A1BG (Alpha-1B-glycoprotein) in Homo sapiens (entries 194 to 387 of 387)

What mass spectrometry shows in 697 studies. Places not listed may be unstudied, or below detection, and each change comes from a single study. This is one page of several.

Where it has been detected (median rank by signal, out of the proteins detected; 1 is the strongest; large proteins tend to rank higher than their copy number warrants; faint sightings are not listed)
pancreatic stroma  no. 950 of 2000 (1 study)
HUVEC  no. 1600 of 5400 (2 studies, 410 to 2700)
soleus muscle  no. 1500 of 4700 (2 studies, 1300 to 1700)
breast tumor  no. 1200 of 3100 (8 studies, middle half 590 to 1500)
HPAC cells  no. 980 of 2000 (1 study)
ileum  no. 1300 of 3500 (1 study)
kidney tubules  no. 1600 of 5000 (1 study)
glomerulus  no. 970 of 1800 (3 studies, 840 to 1000)
embryonic stem cells  no. 2000 of 7100 (2 studies, 1900 to 2000)
myocardium  no. 1300 of 2800 (1 study)
lung alveoli  no. 990 of 1700 (1 study)
Burkitt lymphoma tumor  no. 1700 of 4900 (1 study)
hepatocyte spheroids  no. 1400 of 3400 (2 studies, 1200 to 1600)
platelets  no. 1400 of 3100 (5 studies, 400 to 1700)
amnion  no. 1200 of 2100 (1 study)
rectal cancer  no. 1700 of 4000 (1 study)
dental plaque (microbial community with Homo sapiens)  no. 1300 of 2500 (1 study)
exocrine pancreas parenchyma  no. 1300 of 2500 (1 study)
induced regulatory T cells  no. 1600 of 3500 (1 study)
brain  no. 2000 of 5100 (3 studies, 1600 to 2200)
HEL cells  no. 2100 of 5500 (1 study)
epithelium overlying fibroblastic foci  no. 1400 of 2500 (1 study)
pheochromocytoma cells  no. 1900 of 3600 (1 study)
activated CD4+ T cells  no. 1800 of 3400 (1 study)
naive T cells  no. 2300 of 5400 (1 study)
blood neutrophils  no. 2000 of 3900 (8 studies, middle half 1600 to 2200)
cerebral cortex  no. 2400 of 5600 (3 studies, 1800 to 2400)
CA1 region of hippocampus  no. 2300 of 5300 (1 study)
embryoid bodies  no. 3100 of 9500 (1 study)
bone marrow plasma cells  no. 2200 of 4400 (2 studies, 1200 to 3100)
honeycomb cyst airway  no. 2100 of 3500 (1 study)
memory T cells  no. 2700 of 5500 (1 study)
white matter  no. 3000 of 6900 (1 study)
cerebellum  no. 2200 of 3500 (2 studies, 2000 to 2300)
blood platelets  no. 2200 of 3700 (2 studies, 2000 to 2400)
endometrium  no. 2400 of 4000 (1 study)
pancreatic islets  no. 2800 of 5200 (2 studies, 1300 to 4300)
perirhinal cortex  no. 2700 of 4900 (1 study)
frontal cortex  no. 2800 of 5100 (2 studies, 1900 to 3600)
entorhinal cortex  no. 2700 of 4800 (1 study)
hippocampus  no. 2700 of 4700 (2 studies, 2200 to 3300)
prefrontal cortex  no. 3800 of 8500 (1 study)
macrophages  no. 2600 of 3900 (1 study)
HepG2 cells  no. 3100 of 5000 (3 studies, 610 to 6200)
peripheral blood mononuclear cells  no. 3500 of 6500 (2 studies, 3400 to 3700)
microglia  no. 3800 of 7200 (1 study)
cortical organoids  no. 3200 of 4900 (1 study)
exocrine pancreas  no. 3800 of 6700 (1 study)
mobilized peripheral blood CD34+ cells  no. 4300 of 8300 (1 study)
Huh7 cells (Homo sapiens with SARS coronavirus)  no. 3800 of 6500 (1 study)
Huh7 cells (Homo sapiens with MERS coronavirus)  no. 4000 of 6900 (1 study)
liver spheroids  no. 3900 of 5900 (1 study)
foreskin fibroblasts  no. 4900 of 9000 (1 study)
jejunal enterocytes  no. 4100 of 6200 (1 study)
CD8+ CAR-T cells  no. 4200 of 6400 (1 study)
colon goblet cells  no. 4300 of 6800 (1 study)
Huh7 cells  no. 4900 of 8300 (2 studies, 3400 to 6300)
H441 cells  no. 5200 of 7600 (1 study)

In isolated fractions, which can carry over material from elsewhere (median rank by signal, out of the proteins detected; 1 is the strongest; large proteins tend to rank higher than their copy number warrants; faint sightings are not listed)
amniotic fluid, depleted of abundant proteins (Homo sapiens with Human cytomegalovirus)  no. 9 of 960 (1 study)
synovial fluid, depleted of abundant proteins  no. 6 of 350 (1 study)
blood plasma, depleted of abundant proteins (Homo sapiens with Salmonella enterica)  no. 11 of 350 (1 study)
blood, depleted of abundant proteins  no. 17 of 710 (1 study)
blood plasma, depleted of abundant proteins  no. 15 of 450 (43 studies, middle half 10 to 24)
ascites, depleted of abundant proteins  no. 15 of 420 (1 study)
cerebrospinal fluid, depleted of abundant proteins  no. 20 of 730 (4 studies, 15 to 33)
blood serum, depleted of abundant proteins  no. 17 of 430 (18 studies, middle half 13 to 27)
vitreous humor, depleted of abundant proteins  no. 14 of 210 (1 study)
aqueous humor, depleted of abundant proteins  no. 24 of 530 (1 study)
C91/PL cells, virions (Homo sapiens with Human T-lymphotropic virus 1)  no. 87 of 2100 (1 study)
ascites, soluble fraction  no. 38 of 380 (1 study)
bronchoalveolar lavage fluid, depleted of abundant proteins  no. 70 of 1200 (2 studies, 39 to 100)
vascular smooth muscle cells, extracellular vesicles  no. 130 of 3900 (1 study)
HepG2 cells, culture medium  no. 72 of 1100 (1 study)
cord blood plasma, depleted of abundant proteins  no. 29 of 140 (1 study)
platelet-rich fibrin bioink secretome, secretome  no. 30 of 130 (1 study)
blood serum, extracellular vesicles  no. 66 of 580 (2 studies, 56 to 77)
blood serum, extracellular vesicles (Homo sapiens with Mycobacterium tuberculosis)  no. 56 of 390 (1 study)
blood plasma, perchloric acid-soluble fraction  no. 76 of 660 (1 study)
urine, light chain extract  no. 39 of 160 (1 study)
blood serum, pH 7 aqueous phase fraction  no. 41 of 170 (1 study)
cerebrospinal fluid, extracellular vesicles  no. 120 of 1300 (1 study)
leukocyte- and platelet-rich fibrin, culture medium  no. 100 of 900 (1 study)
blood plasma, extracellular vesicles  no. 98 of 780 (12 studies, middle half 53 to 220)
platelets, secretome  no. 160 of 1900 (1 study)
skin, cellular extract  no. 150 of 1500 (1 study)
blood plasma, HDL  no. 57 of 200 (1 study)
primary hepatocytes, culture medium  no. 130 of 870 (1 study)
pericardial fluid, depleted of abundant proteins  no. 84 of 380 (1 study)
ascites, extracellular vesicles  no. 170 of 1600 (2 studies, 100 to 240)
kidney machine perfusate, depleted of abundant proteins  no. 110 of 600 (1 study)
iPSC-derived cardiac fibroblast matrix, decellularized extracellular matrix  no. 360 of 5700 (1 study)
blood vessel organoids, secretome  no. 110 of 510 (1 study)
urine, extracellular vesicles  no. 140 of 800 (7 studies, 15 to 250)
colorectal cancer organoids, culture medium  no. 310 of 3700 (1 study)
placenta, culture medium  no. 120 of 490 (1 study)
dermis, salt-extractable matrix  no. 160 of 640 (1 study)
amniotic fluid, extracellular vesicles  no. 360 of 3400 (3 studies, 200 to 440)
aorta, heparin cation exchange peak  no. 280 of 1900 (1 study)
aortic valve, core matrisome extract  no. 180 of 740 (1 study)
cerebrospinal fluid, bead-enriched fraction  no. 260 of 1500 (1 study)
lung, soluble fraction  no. 340 of 2300 (1 study)
wound fluid, peptide fraction (<30 kDa filtrate)  no. 220 of 840 (1 study)
carotid atherosclerotic plaque, extracellular vesicles  no. 250 of 1100 (1 study)
HNSCC cell lines, culture medium  no. 430 of 3000 (1 study)
hemodialysis filter membrane eluate, eluate  no. 260 of 1000 (1 study)
aorta, whole extract  no. 290 of 1200 (1 study)
lung, extracellular vesicles  no. 360 of 1800 (1 study)
mesenchymal stromal cells, extracellular vesicles  no. 400 of 2200 (1 study)
white matter, extracellular vesicles  no. 520 of 3500 (1 study)
iPSC-derived cardiomyocytes, culture medium  no. 340 of 1500 (1 study)
gastric mucus, mucus  no. 280 of 970 (1 study)
liver, microsomes  no. 680 of 3800 (1 study)
MDA-MB-468 cells, culture medium  no. 560 of 2400 (1 study)
retina, lysis buffer extract  no. 780 of 4400 (1 study)
MDA-MB-231 cells, culture medium  no. 630 of 2700 (1 study)
breast adipose tissue, extracellular vesicles  no. 680 of 2300 (1 study)
retina, RIPA buffer extract  no. 1100 of 4600 (1 study)

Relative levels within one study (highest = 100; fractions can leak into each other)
hepatocytes 100, Kupffer cells 7
induced pluripotent stem cells 100, embryoid bodies 20, foreskin fibroblasts 14
induced pluripotent stem cells 100, HT-29 cells 44, RKO cells 9
embryonic stem cells 100, embryoid bodies 30, foreskin fibroblasts 28
embryonic stem cells 100, embryoid bodies 36, foreskin fibroblasts 35
white adipose tissue 100, stromal vascular fraction 27, adipocytes 16
fractions of blood plasma: depleted of abundant proteins 100, extracellular vesicles 39, whole 30
gastric tumor stroma 100, gastric tumor tissue immune cells 48, gastric tumor tissue 36
fractions of aorta: whole extract 100, anion exchange early peak 11, anion exchange late peak 2

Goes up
extracellular vesicles isolated from human amniotic fluid | term vs second trimester gestation | 2.1× (n=6)
cerebrospinal fluid from human patients | subarachnoid hemorrhage vs control | 1.8× (n=4)
frontal cortex tissue homogenates from human donors | Alzheimer's disease (Braak 4-6) vs non-demented controls (Braak 0-3) | 1.6× (n=30)
human HEK293T cells | chronic heat stress 39 °C for 4 days vs 37 °C, Hsp90β knockout | 1.6× (n=3)
3D spheroids of primary human hepatocytes | serum-free substitute vs fetal bovine serum at seeding, 1 week culture | 4.4× (n=4)
3D spheroids of primary human hepatocytes | serum-free substitute vs fetal bovine serum at seeding, 2 weeks culture | 3.2× (n=4)
3D spheroids of primary human hepatocytes | serum-free substitute vs fetal bovine serum at seeding, 3 weeks culture | 6.7× (n=4)
human Huh7 hepatoma cells | 10 mM FAC vs untreated | 1.6× (n=4)
human imBMEP-A immortalized bone marrow erythroid progenitor cells | day 7 vs day 0 of differentiation | 2.7× (n=8)
infrarenal abdominal aorta tissue from human adults | aneurysm tissue without thrombus vs control aorta | 3× (n=5)
human Ff-I01 iPSCs differentiated into hepatocyte-like cells in 2D culture | day 13 of differentiation vs day 0 iPSCs | 2.1× (n=3)
human Ff-I01 iPSCs differentiated into hepatocyte-like cells in 2D culture | day 17 of differentiation vs day 0 iPSCs | 3.1× (n=2)
human jejunal enteroids derived from adult stem cells | basal-out suspension culture vs Matrigel culture, both in differentiation medium for 6 days | 2.7× (n=4)
IL-2 expanded human MAIT cells isolated from blood and cultured | stimulation (anti-CD3/CD28, IL-12, IL-18, 18 h) vs IL-2 only | 3.9× (n=4)
formalin-fixed paraffin-embedded pancreas tissue from people | acinar cell carcinoma vs normal | 1.9× (n=9)
formalin-fixed paraffin-embedded pancreas tissue from people | pancreatoblastoma vs normal | 2× (n=9)
formalin-fixed paraffin-embedded pancreas tissue from people | pancreatic ductal adenocarcinoma vs normal | 2.9× (n=9)
erythrocyte membrane vesicles extruded from ghosts of human donor erythrocytes | blood frozen at -80 °C for 21 days vs fresh, extruded vesicles | quantified only in EMVs, frozen (n=3)
formalin-fixed paraffin-embedded testis biopsies from men with azoospermia | Sertoli cell only syndrome vs obstructive azoospermia with normal spermatogenesis | 1.6× (n=9)
urine of adult people | CKD stage 3 vs healthy controls | 7.4× (n=6)
urine of adult people | CKD stage 5 vs healthy controls | 4.2× (n=6)
tissue-engineered human veins | reconditioning with whole blood vs decellularized | 4.5× (n=15)
visceral abdominal adipose tissue of adults | severe obesity vs non-obese controls | 1.9× (n=16)
vitreous humor of patients undergoing vitrectomy, depleted of abundant proteins | proliferative diabetic retinopathy vs age-related macular degeneration | 1.6× (n=3)

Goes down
adrenal gland tissue from children | adrenocortical tumour vs normal adrenal tissue | 1.6× (n=32)
large extracellular vesicles isolated from blood plasma of healthy adults | 7 days storage vs immediate processing, citrate tube | 8.3× (n=3)
surgically resected breast tissue from patients with triple-negative breast cancer | triple-negative breast tumor vs matched adjacent non-tumor tissue | 4.5× (n=9)
engineered cardiac microtissues from human embryonic stem cell-derived cardiomyocytes and fibroblasts | hESC-macrophage engraftment vs no macrophages, day 3 | 1.7× (n=7)
human CHLA-25 Ewing sarcoma cells with doxycycline-inducible EWSR1-ERG shRNA | doxycycline-induced EWSR1-ERG knockdown vs untreated | 2.5× (n=3)
formalin-fixed paraffin-embedded tissue from colorectal cancer patients | primary colorectal cancer tumour vs normal colon tissue | 1.9× (n=16)
colon tissue of patients with metastatic colorectal cancer | primary colorectal carcinoma vs normal adjacent mucosa | 4.5× (n=4)
colon tissue from colorectal cancer patients | colorectal cancer tumor vs adjacent normal tissue | 2× (n=45)
colorectal adenocarcinoma tissue of colorectal cancer patients vs colonic mucosa of colorectal cancer patients | colorectal adenocarcinoma vs matched benign colonic mucosa | 1.9× (n=15)
embryoid bodies differentiated from human HS980 embryonic stem cells vs human HS980 embryonic stem cells | embryoid body differentiation vs undifferentiated stem cells | 2.7× (n=3)
microdissected parenchymal regions of pancreas from pancreatic ductal adenocarcinoma patients | neoplastic parenchyma vs histologically healthy acinar parenchyma | 1.7× (n=9)
human HEK293T cells | chronic heat stress 39 °C for 4 days vs 37 °C, Hsp90α knockout | 2.1× (n=3)
human Huh7 hepatoma cells | MERS-CoV infection (24 h) vs mock | 1.4× (n=3)
human Huh7 hepatoma cells | SARS-CoV infection (24 h) vs mock | 2.2× (n=3)
RIPA-soluble protein fraction of human liver tissue | severe alcohol-related hepatitis vs healthy liver | 1.9× (n=11)
surgically resected lung tissue from lung adenocarcinoma patients | lung adenocarcinoma vs matched adjacent normal lung | 3× (n=22)
lung tissue of non-small cell lung cancer patients | lung tumor vs normal tumor-adjacent tissue | 2× (n=25)
airway cells laser-microdissected from human lung tissue sections | fibrotic honeycomb airways vs non-fibrotic control airways | 2× (n=6)
serum-free culture medium of human MDA-MB-231 breast cancer cells | palbociclib (7 days) vs DMSO | 1.6× (n=3)
WHO grade I meningioma tumour tissue from patients | formalin-fixed paraffin-embedded vs fresh frozen preservation | 1.6× (n=8)
skin biopsies of human volunteers and psoriasis patients | psoriatic lesional skin vs healthy skin | 3.3× (n=5)

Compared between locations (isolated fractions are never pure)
Homo sapiens | primary adipocytes vs stromal vascular fraction | 1.6× lower (n=7)
guanidine-HCl extracts of thoracic aortic aneurysm tissue from patients | anion exchange late peak vs protein extract | 40× lower (n=3)
guanidine-HCl extracts of thoracic aortic aneurysm tissue from patients | anion exchange early peak vs protein extract | 6.4× lower (n=3)
Homo sapiens ascites | EV-rich SEC fraction vs bulk protein SEC fraction | 20× lower (n=12)
Homo sapiens blood plasma | extracellular vesicles vs neat plasma | 5× lower (n=2, technical repeats)
extracellular vesicles isolated by density gradient from postmortem brain tissue of individuals with Alzheimer's disease | density fraction 4 (endo-lysosomal-enriched EVs) vs fraction 1 (plasma membrane-enriched EVs) | 2.4× lower (n=8)
archival FFPE triple-negative breast cancer tissue, laser-microdissected cellular neighborhoods | immune-enriched vs tumor-enriched cellular neighborhood | 4.9× higher (n=4)
Homo sapiens cerebrospinal fluid | extracellular vesicles vs input CSF | 4.2× lower (n=2, technical repeats)
Homo sapiens extracellular vesicles | cerebrospinal fluid vs blood plasma, medulloblastoma patients | 1.9× higher (n=3)
Homo sapiens | fibroblasts vs iPSCs | 7.2× lower (n=3)
Homo sapiens | foreskin fibroblasts vs H9 embryonic stem cells | 3.5× lower (n=3)
Homo sapiens | foreskin fibroblasts vs HS980 embryonic stem cells | 2.7× lower (n=3)
Homo sapiens | tumor cell regions vs cancer-associated fibroblast regions | 2.7× lower (n=3)
Homo sapiens | hepatic stellate cells vs hepatocytes | quantified only in Hepatocytes (n=3)
Homo sapiens | HT-29 cells vs iPSCs | 2.2× lower (n=3)
Homo sapiens | liver sinusoidal endothelial cells vs hepatocytes | quantified only in Hepatocytes (n=3)
serum-free conditioned medium of human MRC5 lung fibroblasts | extracellular vesicle fraction vs soluble factor fraction | 4.1× lower (n=5)
Homo sapiens | stroma vs tumor epithelium | 6.6× higher (n=15)
Homo sapiens | PC3 vs 22RV1 cells, both vehicle controls in full medium | 7× lower (n=2)
Homo sapiens | red blood cells vs dermal interstitial fluid | 2100× lower (n=5)
Homo sapiens | RKO cells vs iPSCs | 10× lower (n=3)
Homo sapiens | whole adipose tissue vs stromal vascular fraction | 3.8× higher (n=7)

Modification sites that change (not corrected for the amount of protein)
T111 phosphorylation (P04217): human RPE-1 retinal pigment epithelial cells | kinase-dead DYRK1A(K188R)-SFB vs wild-type DYRK1A-SFB overexpression | 1.8× lower (n=4)